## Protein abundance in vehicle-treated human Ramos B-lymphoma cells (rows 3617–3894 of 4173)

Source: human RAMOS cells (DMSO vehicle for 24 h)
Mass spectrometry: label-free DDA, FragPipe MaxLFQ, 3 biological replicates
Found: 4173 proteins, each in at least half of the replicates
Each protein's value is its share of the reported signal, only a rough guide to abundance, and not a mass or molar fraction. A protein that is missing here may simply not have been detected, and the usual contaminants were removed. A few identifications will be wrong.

3617. SBF1  11 ppm
3618. SPECC1L  11 ppm
3619. SETX  11 ppm
3620. ACTR8  11 ppm
3621. SELENOH  11 ppm
3622. C8orf82  11 ppm
3623. ARID4B  11 ppm
3624. NUSAP1  11 ppm
3625. RABEP1  11 ppm
3626. ACBD5  11 ppm
3627. DIAPH3  11 ppm
3628. USP8  11 ppm
3629. MAP3K7  11 ppm
3630. SGPP1  11 ppm
3631. GMEB1  11 ppm
3632. CCDC88B  11 ppm
3633. RPP38  11 ppm
3634. GPATCH1  11 ppm
3635. APAF1  11 ppm
3636. AIDA  11 ppm
3637. SPR  11 ppm
3638. UFSP2  11 ppm
3639. FAM91A1  11 ppm
3640. USP19  11 ppm
3641. ARMCX3  11 ppm
3642. SMAD1  11 ppm
3643. RAD1  11 ppm
3644. MAEA  11 ppm
3645. NBAS  11 ppm
3646. GLE1  11 ppm
3647. STX18  11 ppm
3648. FCHO1  11 ppm
3649. LCMT1  11 ppm, seen in 2 of 3
3650. FAH  11 ppm
3651. COX15  11 ppm, seen in 2 of 3
3652. CEP44  11 ppm
3653. INTS5  11 ppm
3654. PUS7L  11 ppm
3655. SAMD1  11 ppm
3656. QTRT1  11 ppm
3657. MTRR  11 ppm
3658. C17orf75  11 ppm
3659. RIPK1  11 ppm, seen in 2 of 3
3660. HERC2  11 ppm
3661. MAPK13  11 ppm
3662. IRF2BP1  11 ppm
3663. PANK4  11 ppm
3664. GTPBP3  11 ppm
3665. PAX5  11 ppm, seen in 2 of 3
3666. TERF1  11 ppm
3667. ANXA5  11 ppm
3668. IGF2BP2  11 ppm
3669. MORC3  11 ppm
3670. INTS4  11 ppm
3671. MGME1  11 ppm, seen in 2 of 3
3672. ZNF787  11 ppm
3673. MAP7  11 ppm
3674. CXADR  11 ppm
3675. USP48  11 ppm
3676. NUDT16L1  11 ppm, seen in 2 of 3
3677. HYCC1  11 ppm
3678. SUN1  11 ppm
3679. RPS6KA5  11 ppm
3680. ERGIC2  11 ppm, seen in 2 of 3
3681. APOL3  10 ppm
3682. SLC12A9  10 ppm
3683. EIF4ENIF1  10 ppm
3684. CLK3  10 ppm
3685. TCF20  10 ppm
3686. ANKLE2  10 ppm
3687. STRIP1  10 ppm
3688. DHX57  10 ppm
3689. CCDC59  10 ppm
3690. EP400  10 ppm
3691. STAT5B  10 ppm
3692. PPP1R12C  10 ppm
3693. ARHGAP4  10 ppm
3694. PPP2R2D  10 ppm
3695. BCR  10 ppm
3696. CHCHD1  10 ppm, seen in 2 of 3
3697. ZFC3H1  10 ppm
3698. XPO6  10 ppm
3699. PAK4  10 ppm
3700. UNC119  10 ppm
3701. CREBBP  10 ppm
3702. TNRC6A  10 ppm
3703. SELENOS  10 ppm
3704. CDC34  10 ppm
3705. HEBP2  10 ppm
3706. ATG7  10 ppm
3707. CCDC93  10 ppm
3708. INTS6  10 ppm
3709. LPIN1  10 ppm
3710. GTPBP10  10 ppm
3711. METTL2B  10 ppm, seen in 2 of 3
3712. SPC25  10 ppm
3713. MSL1  10 ppm
3714. PIP4K2B  10 ppm
3715. BCL10  10 ppm
3716. BRD7  10 ppm
3717. PTGES2  10 ppm
3718. WDR41  10 ppm, seen in 2 of 3
3719. COG6  10 ppm
3720. RAPGEF1  10 ppm
3721. GNE  10 ppm
3722. PARP12  10 ppm
3723. EIF1B  10 ppm
3724. TP63  10 ppm
3725. KAT7  9.9 ppm
3726. CARMIL2  9.9 ppm
3727. SMG9  9.9 ppm
3728. ODR4  9.9 ppm
3729. PTDSS2  9.9 ppm
3730. NKIRAS2  9.9 ppm
3731. SYNE1  9.9 ppm
3732. TRIM24  9.8 ppm
3733. ETV6  9.8 ppm
3734. PDE4DIP  9.8 ppm
3735. KANK2  9.8 ppm
3736. TLE3  9.8 ppm
3737. GLMN  9.8 ppm
3738. EFR3A  9.7 ppm
3739. IPO11  9.7 ppm
3740. RRP15  9.7 ppm
3741. PLA2G15  9.7 ppm, seen in 2 of 3
3742. WDR45B  9.7 ppm
3743. DNAJC21  9.6 ppm
3744. PTPN6  9.6 ppm
3745. KPNA5  9.6 ppm, seen in 2 of 3
3746. TMEM131L  9.6 ppm
3747. VPS52  9.6 ppm
3748. DOCK9  9.6 ppm
3749. RETSAT  9.6 ppm
3750. PHKA2  9.6 ppm
3751. CEP131  9.6 ppm
3752. LIPE  9.6 ppm
3753. CETN2  9.5 ppm
3754. IRF2  9.5 ppm
3755. SYF2  9.5 ppm
3756. VPS41  9.5 ppm
3757. NTMT1  9.5 ppm
3758. MED6  9.5 ppm, seen in 2 of 3
3759. SURF1  9.4 ppm
3760. ATR  9.4 ppm
3761. BLK  9.4 ppm
3762. DGKZ  9.4 ppm
3763. SYNRG  9.4 ppm
3764. HPS4  9.3 ppm
3765. RBM6  9.3 ppm
3766. DPCD  9.3 ppm
3767. NR3C1  9.3 ppm
3768. GEMIN8  9.3 ppm, seen in 2 of 3
3769. NUDT1  9.3 ppm, seen in 2 of 3
3770. CCND3  9.2 ppm
3771. NKAP  9.2 ppm
3772. WDR76  9.2 ppm
3773. DTX3L  9.2 ppm
3774. TRAPPC6B  9.2 ppm
3775. PCYOX1L  9.2 ppm
3776. NR2C2  9.2 ppm
3777. PNKP  9.1 ppm
3778. ZHX2  9.1 ppm
3779. NKTR  9.1 ppm
3780. ALDH1B1  9.1 ppm
3781. BRAP  9.1 ppm
3782. RPUSD3  9.1 ppm
3783. MSH3  9.1 ppm
3784. NSD2  9 ppm
3785. UNK  9 ppm
3786. MACO1  9 ppm
3787. KDM3A  9 ppm
3788. GALNT1  9 ppm
3789. MIER1  9 ppm
3790. RAB43  9 ppm
3791. PIK3CA  8.9 ppm
3792. IKBIP  8.9 ppm
3793. TRMT13  8.9 ppm
3794. TATDN3  8.9 ppm, seen in 2 of 3
3795. SPG7  8.9 ppm
3796. CPPED1  8.9 ppm
3797. MACROD1  8.9 ppm, seen in 2 of 3
3798. CDK4  8.9 ppm
3799. MAP3K1  8.9 ppm
3800. EHBP1L1  8.9 ppm
3801. C1D  8.8 ppm, seen in 2 of 3
3802. UBR2  8.8 ppm
3803. MAP2K4  8.8 ppm
3804. DCP1A  8.8 ppm
3805. HDAC3  8.8 ppm
3806. RBCK1  8.8 ppm
3807. HERC1  8.8 ppm
3808. MTMR12  8.8 ppm
3809. UQCC6  8.8 ppm, seen in 2 of 3
3810. POGLUT1  8.7 ppm
3811. MROH1  8.7 ppm
3812. VTI1B  8.7 ppm
3813. C19orf25  8.7 ppm
3814. RNF2  8.7 ppm, seen in 2 of 3
3815. NPC1  8.7 ppm
3816. KIAA0930  8.7 ppm
3817. PRRC2B  8.7 ppm
3818. PHKB  8.7 ppm
3819. FGD4  8.6 ppm
3820. SAMD9  8.6 ppm
3821. SLC4A7  8.6 ppm
3822. TDRKH  8.6 ppm
3823. APOBEC3C  8.6 ppm, seen in 2 of 3
3824. AFG2B  8.6 ppm
3825. POMK  8.6 ppm
3826. ARMH3  8.6 ppm, seen in 2 of 3
3827. NF1  8.6 ppm
3828. MYH11  8.5 ppm
3829. ITPRIP  8.5 ppm
3830. VEZT  8.5 ppm
3831. PSAP  8.5 ppm
3832. IL21R  8.5 ppm, seen in 2 of 3
3833. CRTC2  8.5 ppm
3834. PHF21A  8.5 ppm
3835. C19orf47  8.5 ppm
3836. RBM45  8.4 ppm
3837. PIKFYVE  8.4 ppm
3838. CDKAL1  8.4 ppm
3839. EML3  8.4 ppm
3840. PHACTR4  8.4 ppm
3841. TINF2  8.4 ppm
3842. BIN3  8.4 ppm
3843. RECQL5  8.4 ppm
3844. SLC43A1  8.3 ppm
3845. ALKBH5  8.3 ppm
3846. SPTY2D1  8.3 ppm
3847. CEP135  8.3 ppm
3848. TAF1  8.3 ppm
3849. STS  8.3 ppm
3850. ZC3H7B  8.3 ppm
3851. PDLIM3  8.2 ppm
3852. E2F4  8.2 ppm
3853. LETMD1  8.2 ppm
3854. TBC1D2B  8.2 ppm
3855. CCNYL1  8.2 ppm
3856. PARP4  8.2 ppm
3857. CBX4  8.1 ppm
3858. GOLGA5  8.1 ppm
3859. NEPRO  8.1 ppm
3860. MTMR14  8.1 ppm
3861. PHRF1  8.1 ppm
3862. TBC1D24  8.1 ppm, seen in 2 of 3
3863. RAB2B  8.1 ppm
3864. TAOK2  8 ppm, seen in 2 of 3
3865. VPS50  8 ppm
3866. BCL2L13  8 ppm
3867. ARHGAP17  8 ppm, seen in 2 of 3
3868. INCENP  7.9 ppm
3869. PRR12  7.9 ppm
3870. LRRFIP2  7.9 ppm
3871. UBL7  7.9 ppm, seen in 2 of 3
3872. GUF1  7.9 ppm
3873. SNX17  7.9 ppm, seen in 2 of 3
3874. NUGGC  7.9 ppm
3875. PBXIP1  7.9 ppm
3876. BRMS1  7.8 ppm
3877. RELCH  7.8 ppm
3878. CPTP  7.8 ppm
3879. GOLM2  7.8 ppm
3880. LY75  7.8 ppm
3881. SETDB1  7.8 ppm
3882. LMO7  7.8 ppm
3883. MLKL  7.8 ppm
3884. CACTIN  7.7 ppm
3885. CABIN1  7.7 ppm
3886. POLG2  7.7 ppm, seen in 2 of 3
3887. TTC7A  7.7 ppm
3888. GTF2H1  7.7 ppm
3889. SCFD2  7.7 ppm, seen in 2 of 3
3890. ACP6  7.7 ppm
3891. RC3H1  7.6 ppm
3892. MKRN2  7.6 ppm
3893. CLCC1  7.6 ppm
3894. GK  7.6 ppm